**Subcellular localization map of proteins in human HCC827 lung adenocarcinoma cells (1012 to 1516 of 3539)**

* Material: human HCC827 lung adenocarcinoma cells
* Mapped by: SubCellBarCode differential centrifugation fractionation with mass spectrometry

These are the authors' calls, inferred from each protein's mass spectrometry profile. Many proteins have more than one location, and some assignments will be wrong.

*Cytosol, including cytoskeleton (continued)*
* TANC2 (Protein TANC2)	UniProt gives cell projection and dendritic spine
* TANGO6 (Transport and Golgi organization protein 6 homolog)	UniProt gives membrane
* TAOK1 (Serine/threonine-protein kinase TAO1)
* TAOK3 (Serine/threonine-protein kinase TAO3)
* TARBP1 (tRNA (guanosine(18)-2'-O)-methyltransferase TARBP1)
* TBC1D23 (TBC1 domain family member 23)
* TBC1D24 (TBC1 domain family member 24)
* TBC1D5 (TBC1 domain family member 5)
* TBCK (TBC domain-containing protein kinase-like protein)
* TBPL1 (TATA box-binding protein-like 1)
* TCEAL1 (Transcription elongation factor A protein-like 1)	UniProt gives nucleus
* TCP1 (T-complex protein 1 subunit alpha)
* TELO2 (Telomere length regulation protein TEL2 homolog)
* TFCP2 (Alpha-globin transcription factor CP2)	UniProt gives nucleus
* TFDP1 (Transcription factor Dp-1)
* TGFBRAP1 (Transforming growth factor-beta receptor-associated protein 1)
* TGS1 (Trimethylguanosine synthase)
* THG1L (Probable tRNA(His) guanylyltransferase)
* THUMPD1 (THUMP domain-containing protein 1)
* THUMPD2 (U6 snRNA (guanine-N(2))-methyltransferase THUMPD2)	UniProt gives nucleus
* THYN1 (Thymocyte nuclear protein 1)	UniProt gives nucleus
* TJP2 (Tight junction protein 2)	UniProt gives cell junction and adherens junction
* TMCO6 (Transmembrane and coiled-coil domain-containing protein 6)	UniProt gives membrane
* TMED8 (Protein TMED8)
* TMOD2 (Tropomodulin-2)
* TMUB1 (Transmembrane and ubiquitin-like domain-containing protein 1)
* TNFAIP1 (BTB/POZ domain-containing adapter for CUL3-mediated RhoA degradation protein 2)
* TNIK (TRAF2 and NCK-interacting protein kinase)
* TNIP1 (TNFAIP3-interacting protein 1)
* TNKS1BP1 (182 kDa tankyrase-1-binding protein)
* TNPO1 (Transportin-1)
* TNPO2 (Transportin-2)
* TNPO3 (Transportin-3)
* TOM1 (Target of Myb1 membrane trafficking protein)
* TOM1L2 (TOM1-like protein 2)
* TPD52 (Tumor protein D52)
* TPD52L1 (Tumor protein D53)
* TPD52L2 (Tumor protein D54)
* TPGS2 (Tubulin polyglutamylase complex subunit 2)
* TPM1 (Tropomyosin alpha-1 chain)
* TPM3 (Tropomyosin alpha-3 chain)
* TPM4 (Tropomyosin alpha-4 chain)
* TPRKB (EKC/KEOPS complex subunit TPRKB)
* TRAF7 (E3 ubiquitin-protein ligase TRAF7)
* TRAFD1 (TRAF-type zinc finger domain-containing protein 1)
* TRAPPC1 (Trafficking protein particle complex subunit 1)	UniProt gives Golgi and endoplasmic reticulum
* TRAPPC11 (Trafficking protein particle complex subunit 11)	UniProt gives Golgi
* TRAPPC12 (Trafficking protein particle complex subunit 12)	UniProt gives endoplasmic reticulum and nucleus
* TRAPPC13 (Trafficking protein particle complex subunit 13)
* TRAPPC2L (Trafficking protein particle complex subunit 2-like protein)
* TRAPPC5 (Trafficking protein particle complex subunit 5)	UniProt gives Golgi and endoplasmic reticulum
* TRIM23 (E3 ubiquitin-protein ligase TRIM23)
* TRIM25 (E3 ubiquitin/ISG15 ligase TRIM25)
* TRIM37 (E3 ubiquitin-protein ligase TRIM37)
* TRIM68 (E3 ubiquitin-protein ligase TRIM68)
* TRIOBP (TRIO and F-actin-binding protein)
* TRIT1 (tRNA dimethylallyltransferase)
* TRMT13 (tRNA:m(4)X modification enzyme TRM13 homolog)
* TROAP (Tastin)
* TRUB1 (Pseudouridylate synthase TRUB1)
* TSC1 (Hamartin)
* TSC2 (Tuberin)
* TSN (Translin)
* TSNAX (Translin-associated protein X)
* TTC21B (Tetratricopeptide repeat protein 21B)
* TTC28 (Tetratricopeptide repeat protein 28)
* TTC8 (Tetratricopeptide repeat protein 8)
* TTI1 (TELO2-interacting protein 1 homolog)
* TTI2 (TELO2-interacting protein 2)
* TTLL12 (Tubulin--tyrosine ligase-like protein 12)
* TUBE1 (Tubulin epsilon chain)
* TUBG1 (Tubulin gamma-1 chain)
* TUBGCP3 (Gamma-tubulin complex component 3)
* TUBGCP4 (Gamma-tubulin complex component 4)
* TUBGCP5 (Gamma-tubulin complex component 5)
* TUBGCP6 (Gamma-tubulin complex component 6)
* TYW3 (tRNA wybutosine-synthesizing protein 3 homolog)
* UBA1 (Ubiquitin-like modifier-activating enzyme 1)
* UBA2 (SUMO-activating enzyme subunit 2)
* UBA3 (NEDD8-activating enzyme E1 catalytic subunit)
* UBAP1 (Ubiquitin-associated protein 1)
* UBE3A (Ubiquitin-protein ligase E3A)
* UBE3C (Ubiquitin-protein ligase E3C)
* UBL4A (Ubiquitin-like protein 4A)
* UBP1 (Upstream-binding protein 1)	UniProt gives nucleus
* UBQLN1 (Ubiquilin-1)
* UBQLN2 (Ubiquilin-2)
* UBR3 (E3 ubiquitin-protein ligase UBR3)	UniProt gives membrane
* UBR4 (E3 ubiquitin-protein ligase UBR4)
* UBR7 (Putative E3 ubiquitin-protein ligase UBR7)
* UBXN2B (UBX domain-containing protein 2B)
* UCHL5 (Ubiquitin carboxyl-terminal hydrolase isozyme L5)
* UCK1 (Uridine-cytidine kinase 1)
* UFC1 (Ubiquitin-fold modifier-conjugating enzyme 1)
* UGDH (UDP-glucose 6-dehydrogenase)
* ULK1 (Serine/threonine-protein kinase ULK1)
* UNC119 (Protein unc-119 homolog A)
* UNKL (Putative E3 ubiquitin-protein ligase UNKL)
* UPF1 (Regulator of nonsense transcripts 1)
* USO1 (General vesicular transport factor p115)
* USP13 (Ubiquitin carboxyl-terminal hydrolase 13)
* USP14 (Ubiquitin carboxyl-terminal hydrolase 14)
* USP15 (Ubiquitin carboxyl-terminal hydrolase 15)
* USP19 (Ubiquitin carboxyl-terminal hydrolase 19)	UniProt gives endoplasmic reticulum
* USP32 (Ubiquitin carboxyl-terminal hydrolase 32)	UniProt gives Golgi
* USP40 (Ubiquitin carboxyl-terminal hydrolase 40)
* USP5 (Ubiquitin carboxyl-terminal hydrolase 5)
* UVRAG (UV radiation resistance-associated gene protein)
* UXT (Protein UXT)
* VBP1 (Prefoldin subunit 3)
* VCPIP1 (Deubiquitinating protein VCPIP1)
* VGLL4 (Transcription cofactor vestigial-like protein 4)	UniProt gives nucleus
* VPS11 (Vacuolar protein sorting-associated protein 11 homolog)
* VPS16 (Vacuolar protein sorting-associated protein 16 homolog)
* VPS18 (Vacuolar protein sorting-associated protein 18 homolog)
* VPS26A (Vacuolar protein sorting-associated protein 26A)
* VPS26B (Vacuolar protein sorting-associated protein 26B)
* VPS33A (Vacuolar protein sorting-associated protein 33A)
* VPS35 (Vacuolar protein sorting-associated protein 35)
* VPS39 (Vam6/Vps39-like protein)
* VPS8 (Vacuolar protein sorting-associated protein 8 homolog)	UniProt gives early endosome
* WASF1 (Actin-binding protein WASF1)
* WASF3 (Actin-binding protein WASF3)
* WDR19 (WD repeat-containing protein 19)
* WDR37 (WD repeat-containing protein 37)
* WDR4 (tRNA (guanine-N(7)-)-methyltransferase non-catalytic subunit WDR4)	UniProt gives nucleus and chromosome
* WDR41 (WD repeat-containing protein 41)
* WDR6 (tRNA (34-2'-O)-methyltransferase regulator WDR6)
* WDR77 (Methylosome protein WDR77)
* WDTC1 (WD and tetratricopeptide repeats protein 1)
* WNK2 (Serine/threonine-protein kinase WNK2)
* WRAP73 (WD repeat-containing protein WRAP73)
* XPO1 (Exportin-1)
* XPO5 (Exportin-5)
* XPOT (Exportin-T)
* XRCC2 (DNA repair protein XRCC2)
* XRCC3 (DNA repair protein XRCC3)
* YAP1 (Transcriptional coactivator YAP1)
* YDJC (Carbohydrate deacetylase)
* YWHAB (14-3-3 protein beta/alpha)
* ZBTB3 (Zinc finger and BTB domain-containing protein 3)	UniProt gives nucleus
* ZCCHC2 (Zinc finger CCHC domain-containing protein 2)
* ZFAND2B (AN1-type zinc finger protein 2B)	UniProt gives endoplasmic reticulum
* ZFAND6 (AN1-type zinc finger protein 6)
* ZMIZ2 (Zinc finger MIZ domain-containing protein 2)	UniProt gives nucleus
* ZMYM6 (Zinc finger MYM-type protein 6)	UniProt gives nucleus
* ZNF511 (Zinc finger protein 511)	UniProt gives nucleus
* ZNHIT2 (Zinc finger HIT domain-containing protein 2)
* ZZEF1 (Zinc finger ZZ-type and EF-hand domain-containing protein 1)

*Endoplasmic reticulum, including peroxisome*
* ABHD6 (Monoacylglycerol lipase ABHD6)	UniProt gives late endosome membrane and lysosome
* ACSL3 (Fatty acid CoA ligase Acsl3)
* AGPAT3 (1-acyl-sn-glycerol-3-phosphate acyltransferase gamma)
* ALG11 (GDP-Man:Man(3)GlcNAc(2)-PP-Dol alpha-1,2-mannosyltransferase)
* ALG5 (Dolichyl-phosphate beta-glucosyltransferase)
* ALG6 (Dolichyl pyrophosphate Man9GlcNAc2 alpha-1,3-glucosyltransferase)
* ANO6 (Anoctamin-6)	UniProt gives cell membrane
* ARLN (Sarcoplasmic/endoplasmic reticulum calcium ATPase regulator ARLN)
* ARV1 (Protein ARV1)
* ASPH (Aspartyl/asparaginyl beta-hydroxylase)
* ATP13A3 (Polyamine-transporting ATPase 13A3)	UniProt gives recycling endosome membrane and early endosome membrane
* ATP2A2 (Sarcoplasmic/endoplasmic reticulum calcium ATPase 2)
* ATP7A (Copper-transporting ATPase 1)
* BCAP31 (B-cell receptor-associated protein 31)
* BNIP1 (Vesicle transport protein SEC20)
* BRI3BP (BRI3-binding protein)	UniProt gives mitochondrion
* C18orf32 (UPF0729 protein C18orf32)
* CANX (Calnexin)
* CCDC47 (PAT complex subunit CCDC47)
* CD151 (CD151 antigen)	UniProt gives cell membrane
* CD81 (CD81 antigen)	UniProt gives cell membrane and basolateral cell membrane
* CDKAL1 (Threonylcarbamoyladenosine tRNA methylthiotransferase)
* CDS1 (Phosphatidate cytidylyltransferase 1)
* CLCC1 (Chloride channel CLIC-like protein 1)
* CLGN (Calmegin)
* CLPTM1 (Putative lipid scramblase CLPTM1)
* CLPTM1L (Lipid scramblase CLPTM1L)
* CPM (Carboxypeptidase M)	UniProt gives cell membrane
* CRELD1 (Protein disulfide isomerase CRELD1)
* CTDSPL (CTD small phosphatase-like protein)	UniProt gives nucleus
* CYP20A1 (Cytochrome P450 20A1)
* CYP2S1 (Cytochrome P450 2S1)
* CYP51A1 (Lanosterol 14-alpha demethylase)
* DDOST (Dolichyl-diphosphooligosaccharide--protein glycosyltransferase 48 kDa subunit)
* DDRGK1 (DDRGK domain-containing protein 1)
* DDX28 (Probable ATP-dependent RNA helicase DDX28)	UniProt gives nucleus and mitochondrion
* DERL2 (Derlin-2)
* DHCR24 (Delta(24)-sterol reductase)
* DHRS7 (Dehydrogenase/reductase SDR family member 7)
* DNAJB14 (DnaJ homolog subfamily B member 14)
* DNAJC16 (DnaJ homolog subfamily C member 16)
* DPY19L1 (Protein C-mannosyl-transferase DPY19L1)
* DPY19L3 (Protein C-mannosyl-transferase DPY19L3)
* EGFR (Epidermal growth factor receptor)
* EI24 (Etoposide-induced protein 2.4 homolog)
* EIF2AK3 (Eukaryotic translation initiation factor 2-alpha kinase 3)
* EMC10 (ER membrane protein complex subunit 10)
* ENDOD1 (Endonuclease domain-containing 1 protein)	UniProt gives secreted
* EPHX1 (Epoxide hydrolase 1)
* EPHX4 (Epoxide hydrolase 4)
* ERLIN1 (Erlin-1)
* ERN1 (Serine/threonine-protein kinase/endoribonuclease IRE1)
* ESYT1 (Extended synaptotagmin-1)
* F3 (Tissue factor)
* FADS1 (Acyl-CoA (8-3)-desaturase)
* FADS3 (Fatty acid desaturase 3)
* FDFT1 (Squalene synthase)
* FNDC3A (Fibronectin type-III domain-containing protein 3A)	UniProt gives Golgi
* FNDC3B (Fibronectin type III domain-containing protein 3B)
* FOLR1 (Folate receptor alpha)	UniProt gives cell membrane and apical cell membrane
* GDE1 (Glycerophosphodiester phosphodiesterase 1)	UniProt gives cell membrane and cytoplasmic vesicle membrane
* GDPD1 (Lysophospholipase D GDPD1)
* GGCX (Vitamin K-dependent gamma-carboxylase)
* GHDC (GH3 domain-containing protein)
* GLIPR2 (Golgi-associated plant pathogenesis-related protein 1)	UniProt gives Golgi
* GNG2 (Guanine nucleotide-binding protein G(I)/G(S)/G(O) subunit gamma-2)	UniProt gives cell membrane
* GRAMD1A (Protein Aster-A)
* GRAMD4 (GRAM domain-containing protein 4)
* HERPUD1 (Homocysteine-responsive endoplasmic reticulum-resident ubiquitin-like domain member 1 protein)
* HM13 (Signal peptide peptidase)
* HMOX2 (Heme oxygenase 2)
* HSD17B7 (3-keto-steroid reductase/17-beta-hydroxysteroid dehydrogenase 7)
* ILVBL (2-hydroxyacyl-CoA lyase 2)
* ITGB5 (Integrin beta-5)	UniProt gives cell membrane
* ITGB6 (Integrin beta-6)	UniProt gives cell membrane and cell junction
* ITPR2 (Inositol 1,4,5-trisphosphate-gated calcium channel ITPR2)
* LMF2 (Lipase maturation factor 2)
* LPCAT1 (Lysophosphatidylcholine acyltransferase 1)
* LPCAT4 (Lysophospholipid acyltransferase LPCAT4)
* LPGAT1 (Acyl-CoA:lysophosphatidylglycerol acyltransferase 1)
* LRRC59 (Leucine-rich repeat-containing protein 59)
* LYN (Tyrosine-protein kinase Lyn)	UniProt gives cell membrane and nucleus
* MBLAC2 (Acyl-coenzyme A thioesterase MBLAC2)
* MBOAT7 (Membrane-bound acylglycerophosphatidylinositol O-acyltransferase MBOAT7)
* MFSD9 (Major facilitator superfamily domain-containing protein 9)
* MLEC (Malectin)
* MRPL51 (Large ribosomal subunit protein mL51)	UniProt gives mitochondrion
* MXRA7 (Matrix-remodeling-associated protein 7)
* NCEH1 (Neutral cholesterol ester hydrolase 1)
* NCSTN (Nicastrin)
* NOMO1 (BOS complex subunit NOMO1)
* NUS1 (Dehydrodolichyl diphosphate synthase complex subunit NUS1)
* OSTC (Oligosaccharyltransferase complex subunit OSTC)
* PCYOX1 (Prenylcysteine oxidase 1)	UniProt gives lysosome
* PIGA (Phosphatidylinositol N-acetylglucosaminyltransferase subunit A)
* PIGK (GPI-anchor transamidase)
* PIGN (GPI ethanolamine phosphate transferase 1)
* PIGU (GPI-anchor transamidase component PIGU)
* PLXNA1 (Plexin-A1)	UniProt gives cell membrane
* PODXL2 (Podocalyxin-like protein 2)
* POMK (Protein O-mannose kinase)
* PON2 (Serum paraoxonase/arylesterase 2)
* PTDSS2 (Phosphatidylserine synthase 2)
* PTPN1 (Tyrosine-protein phosphatase non-receptor type 1)
* RAB18 (Ras-related protein Rab-18)
* RAB31 (Ras-related protein Rab-31)	UniProt gives Golgi and early endosome
* RAB5C (Ras-related protein Rab-5C)	UniProt gives cell membrane and early endosome membrane
* RDH11 (Retinol dehydrogenase 11)
* RP2 (Protein XRP2)	UniProt gives cell membrane and cell projection
* RPN1 (Dolichyl-diphosphooligosaccharide--protein glycosyltransferase subunit 1)
* RPN2 (Dolichyl-diphosphooligosaccharide--protein glycosyltransferase subunit 2)
* SCD (Stearoyl-CoA desaturase)
* SCD5 (Stearoyl-CoA desaturase 5)
* SDC4 (Syndecan-4)
* SEC11A (Signal peptidase complex catalytic subunit SEC11A)
* SEC11C (Signal peptidase complex catalytic subunit SEC11C)
* SEC61A1 (Protein transport protein Sec61 subunit alpha isoform 1)
* SEC63 (Translocation protein SEC63 homolog)
* SGPL1 (Sphingosine-1-phosphate lyase 1)
* SGPP1 (Sphingosine-1-phosphate phosphatase 1)
* SLC12A6 (Solute carrier family 12 member 6)	UniProt gives cell membrane and basolateral cell membrane
* SLC20A2 (Sodium-dependent phosphate transporter 2)	UniProt gives cell membrane and apical cell membrane
* SLC27A2 (Long-chain fatty acid transport protein 2)
* SLC27A3 (Long-chain fatty acid transport protein 3)	UniProt gives mitochondrion
* SLC27A4 (Long-chain fatty acid transport protein 4)
* SLC33A1 (Acetyl-coenzyme A transporter 1)
* SLC37A4 (Glucose-6-phosphate exchanger SLC37A4)
* SLC38A1 (Sodium-coupled neutral amino acid symporter 1)	UniProt gives cell membrane
* SLC39A7 (Zinc transporter SLC39A7)
* SMPDL3B (Acid sphingomyelinase-like phosphodiesterase 3b)	UniProt gives secreted and cell membrane
* SPCS1 (Signal peptidase complex subunit 1)
* SPTLC2 (Serine palmitoyltransferase 2)
* SREBF1 (Sterol regulatory element-binding protein 1)
* SREBF2 (Sterol regulatory element-binding protein 2)
* SRPRB (Signal recognition particle receptor subunit beta)
* SSR3 (Translocon-associated protein subunit gamma)
* SSR4 (Translocon-associated protein subunit delta)
* STT3A (Dolichyl-diphosphooligosaccharide--protein glycosyltransferase subunit STT3A)
* STT3B (Dolichyl-diphosphooligosaccharide--protein glycosyltransferase subunit STT3B)
* STX18 (Syntaxin-18)
* STX2 (Syntaxin-2)
* SVIP (Small VCP/p97-interacting protein)
* SYT7 (Synaptotagmin-7)
* TAP1 (Antigen peptide transporter 1)
* TAPBP (Tapasin)
* TAPT1 (Transmembrane anterior posterior transformation protein 1 homolog)	UniProt gives cytoplasm and cytoskeleton
* TEFM (Transcription elongation factor, mitochondrial)	UniProt gives mitochondrion
* TMBIM1 (Protein lifeguard 3)
* TMCO1 (Calcium load-activated calcium channel)
* TMEM120B (Transmembrane protein 120B)	UniProt gives nucleus
* TMEM128 (Transmembrane protein 128)
* TMEM147 (BOS complex subunit TMEM147)
* TMEM161A (Transmembrane protein 161A)
* TMEM161B (Transmembrane protein 161B)	UniProt gives cell membrane
* TMEM222 (Transmembrane protein 222)
* TMEM245 (Transmembrane protein 245)
* TMEM33 (Transmembrane protein 33)
* TMEM38B (Trimeric intracellular cation channel type B)
* TMEM39B (Transmembrane protein 39B)
* TMEM68 (DGAT1/2-independent enzyme synthesizing storage lipids)
* TMEM97 (Sigma intracellular receptor 2)
* TMPPE (Transmembrane protein with metallophosphoesterase domain)
* TMTC3 (Protein O-mannosyl-transferase TMTC3)
* TMUB2 (Transmembrane and ubiquitin-like domain-containing protein 2)
* TMX3 (Protein disulfide-isomerase TMX3)
* TRAM1 (Translocating chain-associated membrane protein 1)
* TXNDC15 (Thioredoxin domain-containing protein 15)	UniProt gives cell projection and cilium membrane
* UBE2J2 (Ubiquitin-conjugating enzyme E2 J2)
* UBXN4 (UBX domain-containing protein 4)
* UFSP2 (Ufm1-specific protease 2)
* UGT8 (2-hydroxyacylsphingosine 1-beta-galactosyltransferase)
* UNC93B1 (Protein unc-93 homolog B1)
* USE1 (Vesicle transport protein USE1)
* VAPA (Vesicle-associated membrane protein-associated protein A)
* VAPB (Vesicle-associated membrane protein-associated protein B/C)
* VEZT (Vezatin)	UniProt gives cell membrane and cell projection
* VMA22 (Vacuolar ATPase assembly protein VMA22)
* VMP1 (Vacuole membrane protein 1)
* WLS (Protein wntless homolog)
* ZDHHC20 (Palmitoyltransferase ZDHHC20)
* ZMPSTE24 (CAAX prenyl protease 1 homolog)

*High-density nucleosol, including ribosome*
* AGO1 (Protein argonaute-1)
* AGO2 (Protein argonaute-2)
* AGO3 (Protein argonaute-3)
* AHDC1 (Transcription factor Gibbin)
* ALDH16A1 (Aldehyde dehydrogenase family 16 member A1)
* ALKBH2 (DNA oxidative demethylase ALKBH2)
* APOBEC3C (DNA dC->dU-editing enzyme APOBEC-3C)
* APTX (Aprataxin)
* ATXN7 (Ataxin-7)
* ATXN7L2 (Ataxin-7-like protein 2)
* ATXN7L3 (Ataxin-7-like protein 3)
* BAP1 (Ubiquitin carboxyl-terminal hydrolase BAP1)
* BARD1 (BRCA1-associated RING domain protein 1)
* BBX (HMG box transcription factor BBX)
* BCAS2 (Pre-mRNA-splicing factor SPF27)
* BDP1 (Transcription factor TFIIIB component B'' homolog)
* BLM (RecQ-like DNA helicase BLM)
* BRMS1L (Breast cancer metastasis-suppressor 1-like protein)
* BUD13 (BUD13 homolog)
* C19orf53 (Leydig cell tumor 10 kDa protein homolog)
* C8orf33 (UPF0488 protein C8orf33)
* CAPRIN1 (Caprin-1)
* CASC3 (Protein CASC3)
* CBX4 (E3 SUMO-protein ligase CBX4)
* CBX6 (Chromobox protein homolog 6)
* CCDC9 (Coiled-coil domain-containing protein 9)
* CDC27 (Cell division cycle protein 27 homolog)
* CDC5L (Cell division cycle 5-like protein)
* CDK13 (Cyclin-dependent kinase 13)
* CDK8 (Cyclin-dependent kinase 8)
* CELF1 (CUGBP Elav-like family member 1)
* CHD3 (Chromodomain-helicase-DNA-binding protein 3)
* CHD6 (Chromodomain-helicase-DNA-binding protein 6)
* CHLSN (Protein cholesin)	UniProt gives secreted
* CIRBP (Cold-inducible RNA-binding protein)
* CKAP2L (Cytoskeleton-associated protein 2-like)
* CMAS (N-acylneuraminate cytidylyltransferase)
* CMSS1 (Protein CMSS1)
* COIL (Coilin)
* CTCF (Transcriptional repressor CTCF)
* DCAF12 (DDB1- and CUL4-associated factor 12)
* DCP2 (m7GpppN-mRNA hydrolase)
* DDX20 (Probable ATP-dependent RNA helicase DDX20)
* DDX23 (Probable ATP-dependent RNA helicase DDX23)
* DDX3X (ATP-dependent RNA helicase DDX3X)
* DDX5 (Probable ATP-dependent RNA helicase DDX5)
* DDX55 (ATP-dependent RNA helicase DDX55)
* DERA (Deoxyribose-phosphate aldolase)
* DGCR8 (Microprocessor complex subunit DGCR8)
* DHX29 (ATP-dependent RNA helicase DHX29)
* DHX36 (ATP-dependent DNA/RNA helicase DHX36)
* DHX37 (Probable ATP-dependent RNA helicase DHX37)
* DHX57 (Putative ATP-dependent RNA helicase DHX57)
* DICER1 (Endoribonuclease Dicer)
* DIMT1 (Dimethyladenosine transferase)
* DNTTIP1 (Deoxynucleotidyltransferase terminal-interacting protein 1)
* DROSHA (Ribonuclease 3)
* DUSP11 (RNA/RNP complex-1-interacting phosphatase)
* EIF2AK2 (Interferon-induced, double-stranded RNA-activated protein kinase)
* EIF3A (Eukaryotic translation initiation factor 3 subunit A)
* EIF3C (Eukaryotic translation initiation factor 3 subunit C)
* EIF3E (Eukaryotic translation initiation factor 3 subunit E)
* EIF3F (Eukaryotic translation initiation factor 3 subunit F)
* EIF3L (Eukaryotic translation initiation factor 3 subunit L)
* EME1 (Structure-specific endonuclease subunit EME1)
* EP400 (E1A-binding protein p400)
* EPC1 (Enhancer of polycomb homolog 1)
* EPC2 (Enhancer of polycomb homolog 2)
* ERCC6 (DNA excision repair protein ERCC-6)
* ERH (Enhancer of rudimentary homolog)
* ERI1 (3'-5' exoribonuclease 1)
* ESCO2 (N-acetyltransferase ESCO2)
* EXOSC1 (Exosome complex component CSL4)
* EXOSC10 (Exosome complex component 10)
* EXOSC2 (Exosome complex component RRP4)
* EXOSC3 (Exosome complex component RRP40)
* EXOSC4 (Exosome complex component RRP41)
* EXOSC5 (Exosome complex component RRP46)
* EXOSC6 (Exosome complex component MTR3)
* EXOSC7 (Exosome complex component RRP42)
* EXOSC8 (Exosome complex component RRP43)
* EXOSC9 (Exosome complex component RRP45)
* EZH1 (Histone-lysine N-methyltransferase EZH1)
* FAM120A (Constitutive coactivator of PPAR-gamma-like protein 1)
* FAM120C (Constitutive coactivator of PPAR-gamma-like protein 2)
* FAM193B (Protein FAM193B)
* FAM204A (Protein FAM204A)
* FAM32A (Protein FAM32A)
* FAU (Ubiquitin-like FUBI-ribosomal protein eS30 fusion protein)
* FBXW4 (F-box/WD repeat-containing protein 4)
* FIZ1 (Flt3-interacting zinc finger protein 1)
* FMR1 (Fragile X messenger ribonucleoprotein 1)
* FXR1 (RNA-binding protein FXR1)
* FXR2 (RNA-binding protein FXR2)
* G3BP1 (Ras GTPase-activating protein-binding protein 1)
* G3BP2 (Ras GTPase-activating protein-binding protein 2)
* GATAD1 (GATA zinc finger domain-containing protein 1)
* GEMIN2 (Gem-associated protein 2)
* GEMIN8 (Gem-associated protein 8)
* GLYR1 (Cytokine-like nuclear factor N-PAC)
* GON4L (GON-4-like protein)
* GPATCH4 (G patch domain-containing protein 4)
* GRWD1 (Glutamate-rich WD repeat-containing protein 1)
* GZF1 (GDNF-inducible zinc finger protein 1)
* HELZ (Probable helicase with zinc finger domain)
* HELZ2 (3'-5' exoribonuclease HELZ2)
* HERC5 (E3 ISG15--protein ligase HERC5)
* HNRNPA0 (Heterogeneous nuclear ribonucleoprotein A0)
* HNRNPAB (Heterogeneous nuclear ribonucleoprotein A/B)
* HNRNPD (Heterogeneous nuclear ribonucleoprotein D0)
* HNRNPM (Heterogeneous nuclear ribonucleoprotein M)
* HNRNPU (Heterogeneous nuclear ribonucleoprotein U)
* HNRNPUL1 (Heterogeneous nuclear ribonucleoprotein U-like protein 1)
* HOXB8 (Homeobox protein Hox-B8)
* IBTK (Inhibitor of Bruton tyrosine kinase)
* IGF2BP1 (Insulin-like growth factor 2 mRNA-binding protein 1)
* IGF2BP2 (Insulin-like growth factor 2 mRNA-binding protein 2)
* IGF2BP3 (Insulin-like growth factor 2 mRNA-binding protein 3)
* IGHMBP2 (DNA-binding protein SMUBP-2)
* ILF2 (Interleukin enhancer-binding factor 2)
* ILF3 (Interleukin enhancer-binding factor 3)
* ING1 (Inhibitor of growth protein 1)
* ING2 (Inhibitor of growth protein 2)
* INO80B (INO80 complex subunit B)
* INTS2 (Integrator complex subunit 2)
* INTS6 (Integrator complex subunit 6)
* JARID2 (Protein Jumonji)
* KDM2B (Lysine-specific demethylase 2B)
* KIF18A (Kinesin-like protein KIF18A)
* KIF20B (Kinesin-like protein KIF20B)
* KIN (DNA/RNA-binding protein KIN17)
* KLF10 (Krueppel-like factor 10)
* KMT2C (Histone-lysine N-methyltransferase 2C)
* L1CAM (Neural cell adhesion molecule L1)	UniProt gives cell membrane and cell projection
* LARP1 (La-related protein 1)
* LARP4B (La-related protein 4B)
* LSM11 (U7 snRNA-associated Sm-like protein LSm11)
* LSM14B (Protein LSM14 homolog B)
* LYAR (Cell growth-regulating nucleolar protein)
* MAP7 (Ensconsin)
* MBD4 (Methyl-CpG-binding domain protein 4)
* MCRS1 (Microspherule protein 1)
* MDK (Midkine)	UniProt gives secreted
* MED12 (Mediator of RNA polymerase II transcription subunit 12)
* MED13 (Mediator of RNA polymerase II transcription subunit 13)
* MED13L (Mediator of RNA polymerase II transcription subunit 13-like)
* MED14 (Mediator of RNA polymerase II transcription subunit 14)
* MED23 (Mediator of RNA polymerase II transcription subunit 23)
* MED24 (Mediator of RNA polymerase II transcription subunit 24)
* MED31 (Mediator of RNA polymerase II transcription subunit 31)
* MED7 (Mediator of RNA polymerase II transcription subunit 7)
* METTL16 (RNA N(6)-adenosine-methyltransferase METTL16)
* MKRN1 (E3 ubiquitin-protein ligase makorin-1)
* MORF4L2 (Mortality factor 4-like protein 2)
* MOV10 (Helicase MOV-10)
* MPHOSPH6 (M-phase phosphoprotein 6)
* MSI1 (RNA-binding protein Musashi homolog 1)
* MSI2 (RNA-binding protein Musashi homolog 2)
* MSL1 (Male-specific lethal 1 homolog)
* MSL3 (MSL complex subunit 3)
* MUS81 (Structure-specific endonuclease subunit MUS81)
* MUTYH (Adenine DNA glycosylase)
* MYNN (Myoneurin)
* NCBP1 (Nuclear cap-binding protein subunit 1)
* NCBP2 (Nuclear cap-binding protein subunit 2)
* NCL (Nucleolin)
* NFX1 (Transcriptional repressor NF-X1)
* NKAP (NF-kappa-B-activating protein)
* NMNAT1 (Nicotinamide/nicotinic acid mononucleotide adenylyltransferase 1)
* NOL12 (Nucleolar protein 12)
* NOP9 (Nucleolar protein 9)
* NPAT (Protein NPAT)
* NPM1 (Nucleophosmin)
* NPM3 (Nucleoplasmin-3)
* NSD1 (Histone-lysine N-methyltransferase, H3 lysine-36 specific)